# Cdc14a – Dual specificity protein phosphatase CDC14A, Mus musculus

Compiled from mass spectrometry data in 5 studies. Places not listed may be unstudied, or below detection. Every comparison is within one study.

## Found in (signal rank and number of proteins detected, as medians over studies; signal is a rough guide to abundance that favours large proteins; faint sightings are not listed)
glomeruli: no. 3800 of 9700 (1 study)
kidney glomerulus: no. 3700 of 8800 (1 study)
glomerulus: no. 4500 of 7400 (2 studies, 4100 to 4800)

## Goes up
mouse embryonic stem cells (E14TG2a) differentiated towards epiblast-like cells; 72 h of epiblast-like cell induction vs untreated: quantified only in 72 h (n=4)

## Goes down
EpCAM+ colonic epithelial cells sorted from distal colon of C57BL/6 mice; wild-type C. rodentium-attached cells (6 dpi) vs uninfected: 1.9x (n=3)
EpCAM+ colonic epithelial cells sorted from distal colon of C57BL/6 mice; CRM12 C. rodentium-attached cells (6 dpi) vs uninfected: 2.4x (n=3)